APC7 (Anaphase-promoting complex subunit 7) in Arabidopsis thaliana

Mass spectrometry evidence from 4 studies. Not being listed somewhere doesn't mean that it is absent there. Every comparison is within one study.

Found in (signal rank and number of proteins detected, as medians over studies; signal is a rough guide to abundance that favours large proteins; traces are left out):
whole plant — #2200 of 8500 (2 studies, 150 to 4200)

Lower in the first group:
nitrogen starvation vs control with nitrogen, in Arabidopsis thaliana Col-0 plants: 3.3x (n=4)
nitrogen starvation vs control with nitrogen, in atg5 knockout, in Arabidopsis thaliana plants: 2.1x (n=4)
nitrogen starvation vs control with nitrogen, in atg7 knockout, in Arabidopsis thaliana plants: 2.4x (n=4)
nitrogen starvation vs control with nitrogen, in atg8 nine-gene mutant, in Arabidopsis thaliana plants: 2.2x (n=4)

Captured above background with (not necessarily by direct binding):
YFP-RH3 pull-down vs untransformed control, Pst DC3000 hrcC- inoculated, in anti-GFP pull-downs from leaves of adult Arabidopsis thaliana plants inoculated with Pseudomonas syringae pv. tomato DC3000 hrcC-: quantified only in RH3 hrcC- (n=3)
YFP-RH3 pull-down vs untransformed control, Pst DC3000 (HopZ1a) inoculated, in anti-GFP pull-downs from leaves of adult Arabidopsis thaliana plants inoculated with Pseudomonas syringae pv. tomato DC3000 (HopZ1a): quantified only in RH3 HopZ1a (n=3)
CASP1-TurboID vs cytosolic TurboID, in streptavidin pull-downs from roots of Arabidopsis thaliana seedlings fed biotin: 6.1x (n=3)